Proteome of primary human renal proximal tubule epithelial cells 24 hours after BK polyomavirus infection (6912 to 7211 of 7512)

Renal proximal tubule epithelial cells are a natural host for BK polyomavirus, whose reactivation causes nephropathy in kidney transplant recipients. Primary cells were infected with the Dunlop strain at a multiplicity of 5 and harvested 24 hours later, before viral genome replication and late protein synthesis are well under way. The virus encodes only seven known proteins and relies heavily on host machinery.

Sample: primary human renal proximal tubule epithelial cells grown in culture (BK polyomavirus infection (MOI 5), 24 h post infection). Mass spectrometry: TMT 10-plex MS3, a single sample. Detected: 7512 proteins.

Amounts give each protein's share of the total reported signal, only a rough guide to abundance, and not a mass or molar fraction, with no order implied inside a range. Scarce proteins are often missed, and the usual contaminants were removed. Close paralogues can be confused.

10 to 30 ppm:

| Gene | Protein |
| --- | --- |
| ADAP1 | Arf-GAP with dual PH domain-containing protein 1 |
| ADCY9 | Adenylate cyclase type 9 |
| ADGRE2 | Adhesion G protein-coupled receptor E2 |
| AGAP1 | Arf-GAP with GTPase, ANK repeat and PH domain-containing protein 1 |
| ALDH8A1 | 2-aminomuconic semialdehyde dehydrogenase |
| AMBRA1 | Activating molecule in BECN1-regulated autophagy protein 1 |
| AMPD3 | AMP deaminase 3 |
| ANGEL2 | Protein angel homolog 2 |
| ANKRD2 | Ankyrin repeat domain-containing protein 2 |
| ANTKMT | Adenine nucleotide translocase lysine N-methyltransferase |
| AP3M2 | AP-3 complex subunit mu-2 |
| APLF | Aprataxin and PNK-like factor |
| ARNT | Aryl hydrocarbon receptor nuclear translocator |
| ARSE | Arylsulfatase E |
| ATAT1 | Alpha-tubulin N-acetyltransferase 1 |
| ATF7 | Cyclic AMP-dependent transcription factor ATF-7 |
| ATG4C | Cysteine protease ATG4C |
| ATP10A | Phospholipid-transporting ATPase VA |
| ATP6V0C | V-type proton ATPase 16 kDa proteolipid subunit c |
| ATXN7L3 | Ataxin-7-like protein 3 |
| BBS4 | BBSome complex member BBS4 |
| BIRC5 | Baculoviral IAP repeat-containing protein 5 |
| BLTP1 | Bridge-like lipid transfer protein family member 1 |
| BORCS7 | BLOC-1-related complex subunit 7 |
| BRMS1L | Breast cancer metastasis-suppressor 1-like protein |
| BTG3 | Protein BTG3 |
| BTN3A3 | Butyrophilin subfamily 3 member A3 |
| C15orf40 | UPF0235 protein C15orf40 |
| C18orf32 | UPF0729 protein C18orf32 |
| C5orf24 | UPF0461 protein C5orf24 |
| C6orf47 | Uncharacterized protein C6orf47 |
| CAB39L | Calcium-binding protein 39-like |
| CABLES1 | CDK5 and ABL1 enzyme substrate 1 |
| CAMKMT | Calmodulin-lysine N-methyltransferase |
| CAPNS2 | Calpain small subunit 2 |
| CBX2 | Chromobox protein homolog 2 |
| CBY1 | Protein chibby homolog 1 |
| CCDC174 | Coiled-coil domain-containing protein 174 |
| CCDC85C | Coiled-coil domain-containing protein 85C |
| CCNY | Cyclin-Y |
| CD274 | Programmed cell death 1 ligand 1 |
| CD320 | CD320 antigen |
| CD55 | Complement decay-accelerating factor |
| CDAN1 | Codanin-1 |
| CDC34 | Ubiquitin-conjugating enzyme E2 R1 |
| CDC42SE1 | CDC42 small effector protein 1 |
| CDK2AP2 | Cyclin-dependent kinase 2-associated protein 2 |
| CDKN1B | Cyclin-dependent kinase inhibitor 1B |
| CELSR2 | Cadherin EGF LAG seven-pass G-type receptor 2 |
| CEP63 | Centrosomal protein of 63 kDa |
| CERCAM | Inactive glycosyltransferase 25 family member 3 |
| CIB1 | Calcium and integrin-binding protein 1 |
| CIBAR1 | CBY1-interacting BAR domain-containing protein 1 |
| CMC4 | Cx9C motif-containing protein 4 |
| CNNM2 | Metal transporter CNNM2 |
| COL6A2 | Collagen alpha-2(VI) chain |
| CPEB2 | Cytoplasmic polyadenylation element-binding protein 2 |
| CSNK1G3 | Casein kinase I isoform gamma-3 |
| CTDSPL | CTD small phosphatase-like protein |
| CTSS | Cathepsin S |
| CYGB | Cytoglobin |
| CYTH2 | Cytohesin-2 |
| DALRD3 | DALR anticodon-binding domain-containing protein 3 |
| DCLRE1C | Protein artemis |
| DDA1 | DET1- and DDB1-associated protein 1 |
| DDHD2 | Triacylglycerol hydrolase DDHD2 |
| DENND1A | DENN domain-containing protein 1A |
| DEPDC5 | GATOR1 complex protein DEPDC5 |
| DNAL4 | Dynein axonemal light chain 4 |
| DONSON | Protein downstream neighbor of Son |
| DPAGT1 | UDP-N-acetylglucosamine--dolichyl-phosphate N-acetylglucosaminephosphotransferase |
| DVL3 | Segment polarity protein dishevelled homolog DVL-3 |
| E2F4 | Transcription factor E2F4 |
| EFHC1 | EF-hand domain-containing protein 1 |
| EIF2AK3 | Eukaryotic translation initiation factor 2-alpha kinase 3 |
| ELF3 | ETS-related transcription factor Elf-3 |
| ELL2 | RNA polymerase II elongation factor ELL2 |
| ELP6 | Elongator complex protein 6 |
| EPHB4 | Ephrin type-B receptor 4 |
| EPM2AIP1 | EPM2A-interacting protein 1 |
| ERCC5 | DNA excision repair protein ERCC-5 |
| ERCC8 | DNA excision repair protein ERCC-8 |
| ESPN | Espin |
| EVI5L | EVI5-like protein |
| EXOSC4 | Exosome complex component RRP41 |
| FAM110C | Protein FAM110C |
| FAM117B | Protein FAM117B |
| FAM133B | Protein FAM133B |
| FAM185A | Protein FAM185A |
| FAM221A | Protein FAM221A |
| FAT3 | Protocadherin Fat 3 |
| FBN2 | Fibrillin-2 |
| FBXL2 | F-box/LRR-repeat protein 2 |
| FBXL4 | F-box/LRR-repeat protein 4 |
| FBXW2 | F-box/WD repeat-containing protein 2 |
| FHIP1A | FHF complex subunit HOOK-interacting protein 1A |
| FOXJ2 | Forkhead box protein J2 |
| FUT11 | GDP-fucose protein O-fucosyltransferase 4 |
| GALNT13 | Polypeptide N-acetylgalactosaminyltransferase 13 |
| GAS2L1 | GAS2-like protein 1 |
| GEN1 | Flap endonuclease GEN homolog 1 |
| GINS1 | DNA replication complex GINS protein PSF1 |
| GJA1 | Gap junction alpha-1 protein |
| GPN2 | GPN-loop GTPase 2 |
| GRK3 | G protein-coupled receptor kinase 3 |
| GTPBP3 | 5-taurinomethyluridine-[tRNA] synthase subunit GTPB3, mitochondrial |
| H3C15 | Histone H3.2 |
| HRH1 | Histamine H1 receptor |
| ICOSLG | ICOS ligand |
| IFNGR1 | Interferon gamma receptor 1 |
| IFT80 | Intraflagellar transport protein 80 homolog |
| IL4R | Interleukin-4 receptor subunit alpha |
| INAVA | Innate immunity activator protein |
| INSR | Insulin receptor |
| KANSL3 | KAT8 regulatory NSL complex subunit 3 |
| KBTBD2 | Kelch repeat and BTB domain-containing protein 2 |
| KIAA0586 | Protein TALPID3 |
| KLHL36 | Kelch-like protein 36 |
| KLK10 | Kallikrein-10 |
| KMT5B | Histone-lysine N-methyltransferase KMT5B |
| LCOR | Ligand-dependent corepressor |
| LOX | Protein-lysine 6-oxidase |
| LPCAT3 | Lysophospholipid acyltransferase 5 |
| LYRM4 | LYR motif-containing protein 4 |
| MANEA | Glycoprotein endo-alpha-1,2-mannosidase |
| MAPKBP1 | Mitogen-activated protein kinase-binding protein 1 |
| MAU2 | MAU2 chromatid cohesion factor homolog |
| MCC | Colorectal mutant cancer protein |
| MECOM | Histone-lysine N-methyltransferase MECOM |
| MGAT5 | Alpha-1,6-mannosylglycoprotein 6-beta-N-acetylglucosaminyltransferase A |
| MGRN1 | E3 ubiquitin-protein ligase MGRN1 |
| MICA | MHC class I polypeptide-related sequence A |
| MIPOL1 | Mirror-image polydactyly gene 1 protein |
| MITD1 | MIT domain-containing protein 1 |
| MKRN1 | E3 ubiquitin-protein ligase makorin-1 |
| MLST8 | Target of rapamycin complex subunit LST8 |
| MOCS1 | Molybdenum cofactor biosynthesis protein 1 |
| MRPL30 | Large ribosomal subunit protein uL30m |
| MRPS33 | Small ribosomal subunit protein mS33 |
| MSL1 | Male-specific lethal 1 homolog |
| MTARC2 | Mitochondrial amidoxime reducing component 2 |
| MZT1 | Mitotic-spindle organizing protein 1 |
| NAA20 | N-alpha-acetyltransferase 20 |
| NAV2 | Neuron navigator 2 |
| NDUFAF6 | NADH dehydrogenase (ubiquinone) complex I, assembly factor 6 |
| NDUFC2 | NADH dehydrogenase [ubiquinone] 1 subunit C2 |
| NID2 | Nidogen-2 |
| NPDC1 | Neural proliferation differentiation and control protein 1 |
| NR1H3 | Oxysterols receptor LXR-alpha |
| PALM3 | Paralemmin-3 |
| PDE6D | Retinal rod rhodopsin-sensitive cGMP 3',5'-cyclic phosphodiesterase subunit delta |
| PECR | Peroxisomal trans-2-enoyl-CoA reductase |
| PGAP6 | Post-GPI attachment to proteins factor 6 |
| PJA1 | E3 ubiquitin-protein ligase Praja-1 |
| PLAT | Tissue-type plasminogen activator |
| PLCH1 | 1-phosphatidylinositol 4,5-bisphosphate phosphodiesterase eta-1 |
| PLEKHA4 | Pleckstrin homology domain-containing family A member 4 |
| POMK | Protein O-mannose kinase |
| PPT2 | Lysosomal thioesterase PPT2 |
| PSEN1 | Presenilin-1 |
| PSTK | L-seryl-tRNA(Sec) kinase |
| PTPRU | Receptor-type tyrosine-protein phosphatase U |
| RAB5IF | GEL complex subunit OPTI |
| RAD17 | Cell cycle checkpoint protein RAD17 |
| RAD51D | DNA repair protein RAD51 homolog 4 |
| RAMAC | RNA guanine-N7 methyltransferase activating subunit |
| RASSF8 | Ras association domain-containing protein 8 |
| RBX1 | E3 ubiquitin-protein ligase RBX1 |
| RDH10 | Retinol dehydrogenase 10 |
| RERE | Arginine-glutamic acid dipeptide repeats protein |
| RGL2 | Ral guanine nucleotide dissociation stimulator-like 2 |
| RHBDD2 | Rhomboid domain-containing protein 2 |
| RIC1 | Guanine nucleotide exchange factor subunit RIC1 |
| RIOX1 | Ribosomal oxygenase 1 |
| RNASEH2C | Ribonuclease H2 subunit C |
| RNF138 | E3 ubiquitin-protein ligase RNF138 |
| RNF168 | E3 ubiquitin-protein ligase RNF168 |
| RNF34 | E3 ubiquitin-protein ligase RNF34 |
| ROR1 | Inactive tyrosine-protein kinase transmembrane receptor ROR1 |
| RPAIN | RPA-interacting protein |
| RSL24D1 | Probable ribosome biogenesis protein RLP24 |
| RUNDC1 | RUN domain-containing protein 1 |
| RWDD1 | RWD domain-containing protein 1 |
| SAMD4A | Protein Smaug homolog 1 |
| SAMTOR | S-adenosylmethionine sensor upstream of mTORC1 |
| SAT2 | Thialysine N-epsilon-acetyltransferase |
| SAYSD1 | SAYSvFN domain-containing protein 1 |
| SCLT1 | Sodium channel and clathrin linker 1 |
| SEPTIN3 | Neuronal-specific septin-3 |
| SGMS2 | Phosphatidylcholine:ceramide cholinephosphotransferase 2 |
| SIRT3 | NAD-dependent protein deacetylase sirtuin-3, mitochondrial |
| SIX4 | Homeobox protein SIX4 |
| SKI | Ski oncogene |
| SKIL | Ski-like protein |
| SLC22A4 | Solute carrier family 22 member 4 |
| SLC25A35 | Solute carrier family 25 member 35 |
| SLC26A6 | Solute carrier family 26 member 6 |
| SLC27A3 | Long-chain fatty acid transport protein 3 |
| SLC2A3 | Solute carrier family 2, facilitated glucose transporter member 3 |
| SLC35E1 | Solute carrier family 35 member E1 |
| SLC44A1 | Choline transporter-like protein 1 |
| SMIM20 | Small integral membrane protein 20 |
| SNX19 | Sorting nexin-19 |
| SOWAHB | Ankyrin repeat domain-containing protein SOWAHB |
| SP1 | Transcription factor Sp1 |
| SPRY1 | Protein sprouty homolog 1 |
| STARD4 | StAR-related lipid transfer protein 4 |
| STK38L | Serine/threonine-protein kinase 38-like |
| STRIP2 | Striatin-interacting protein 2 |
| SUPT20H | Transcription factor SPT20 homolog |
| SYVN1 | E3 ubiquitin-protein ligase synoviolin |
| TAF1B | TATA box-binding protein-associated factor RNA polymerase I subunit B |
| TAF9B | Transcription initiation factor TFIID subunit 9B |
| TANGO2 | Transport and Golgi organization protein 2 homolog |
| TATDN2 | 3'-5' RNA nuclease TATDN2 |
| TCEA2 | Transcription elongation factor A protein 2 |
| TCF12 | Transcription factor 12 |
| THUMPD2 | U6 snRNA (guanine-N(2))-methyltransferase THUMPD2 |
| TICAM1 | TIR domain-containing adapter molecule 1 |
| TIMM29 | Mitochondrial import inner membrane translocase subunit Tim29 |
| TIMP1 | Metalloproteinase inhibitor 1 |
| TIPIN | TIMELESS-interacting protein |
| TJP3 | Tight junction protein ZO-3 |
| TLL1 | Tolloid-like protein 1 |
| TMEM168 | Transmembrane protein 168 |
| TMEM238 | Transmembrane protein 238 |
| TMEM40 | Transmembrane protein 40 |
| TPPP | Tubulin polymerization-promoting protein |
| TRUB2 | Pseudouridylate synthase TRUB2, mitochondrial |
| TSC22D4 | TSC22 domain family protein 4 |
| TWNK | Twinkle mtDNA helicase |
| UNC93B1 | Protein unc-93 homolog B1 |
| UNG | Uracil-DNA glycosylase |
| UPK1B | Uroplakin-1b |
| VAV3 | Guanine nucleotide exchange factor VAV3 |
| VPS28 | Vacuolar protein sorting-associated protein 28 homolog |
| VWA1 | von Willebrand factor A domain-containing protein 1 |
| WDTC1 | WD and tetratricopeptide repeats protein 1 |
| WNT7B | Protein Wnt-7b |
| ZBTB1 | Zinc finger and BTB domain-containing protein 1 |
| ZBTB9 | Zinc finger and BTB domain-containing protein 9 |
| ZDHHC17 | Palmitoyltransferase ZDHHC17 |
| ZFAND1 | AN1-type zinc finger protein 1 |
| ZFAND2B | AN1-type zinc finger protein 2B |
| ZFP64 | Zinc finger protein 64 |
| ZNF668 | Zinc finger protein 668 |
| ZNF773 | Zinc finger protein 773 |

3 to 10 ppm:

| Symbol | Protein |
| --- | --- |
| ADGRF1 | Adhesion G-protein coupled receptor F1 |
| AMDHD2 | N-acetylglucosamine-6-phosphate deacetylase |
| ANKRD40 | Ankyrin repeat domain-containing protein 40 |
| AP1S3 | AP-1 complex subunit sigma-3 |
| ASPHD2 | Aspartate beta-hydroxylase domain-containing protein 2 |
| ATF6B | Cyclic AMP-dependent transcription factor ATF-6 beta |
| CAMK2N1 | Calcium/calmodulin-dependent protein kinase II inhibitor 1 |
| CCDC71 | Coiled-coil domain-containing protein 71 |
| CDC42BPG | Serine/threonine-protein kinase MRCK gamma |
| CDK11A | Cyclin-dependent kinase 11A |
| CEBPB | CCAAT/enhancer-binding protein beta |
| CEBPD | CCAAT/enhancer-binding protein delta |
| CEP112 | Centrosomal protein of 112 kDa |
| CKS1B | Cyclin-dependent kinases regulatory subunit 1 |
| CNST | Consortin |
| COA3 | Cytochrome c oxidase assembly factor 3 homolog, mitochondrial |
| EGR1 | Early growth response protein 1 |
| FBXW9 | F-box/WD repeat-containing protein 9 |
| FLVCR1 | Choline/ethanolamine transporter FLVCR1 |
| GLRX2 | Glutaredoxin-2, mitochondrial |
| HNF1A | Hepatocyte nuclear factor 1-alpha |
| IFIT3 | Interferon-induced protein with tetratricopeptide repeats 3 |
| IFT46 | Intraflagellar transport protein 46 homolog |
| KATNBL1 | KATNB1-like protein 1 |
| KIAA0040 | Uncharacterized protein KIAA0040 |
| L3MBTL2 | Lethal(3)malignant brain tumor-like protein 2 |
| LIN54 | Protein lin-54 homolog |
| NAA38 | N-alpha-acetyltransferase 38, NatC auxiliary subunit |
| NEMP1 | Nuclear envelope integral membrane protein 1 |
| NOL4L | Nucleolar protein 4-like |
| NPR1 | Atrial natriuretic peptide receptor 1 |
| NR2F6 | Nuclear receptor subfamily 2 group F member 6 |
| OGFOD2 | 2-oxoglutarate and iron-dependent oxygenase domain-containing protein 2 |
| OSCP1 | Protein OSCP1 |
| PHF8 | Histone lysine demethylase PHF8 |
| PIMREG | PICALM interacting mitotic regulator |
| PTPMT1 | Phosphatidylglycerophosphatase and protein-tyrosine phosphatase 1 |
| RAB28 | Ras-related protein Rab-28 |
| RANGRF | Ran guanine nucleotide release factor |
| RBFA | Putative ribosome-binding factor A, mitochondrial |
| RBM41 | RNA-binding protein 41 |
| RNF130 | E3 ubiquitin-protein ligase RNF130 |
| RNF185 | E3 ubiquitin-protein ligase RNF185 |
| RNF220 | E3 ubiquitin-protein ligase RNF220 |
| RWDD4 | RWD domain-containing protein 4 |
| SETD9 | SET domain-containing protein 9 |
| SLC38A10 | Solute carrier family 38 member 10 |
| TAF5 | Transcription initiation factor TFIID subunit 5 |
| TGFB1 | Transforming growth factor beta-1 proprotein |
| TMED3 | Transmembrane emp24 domain-containing protein 3 |
| VPS54 | Vacuolar protein sorting-associated protein 54 |
| YAF2 | YY1-associated factor 2 |
| ZHX1 | Zinc fingers and homeoboxes protein 1 |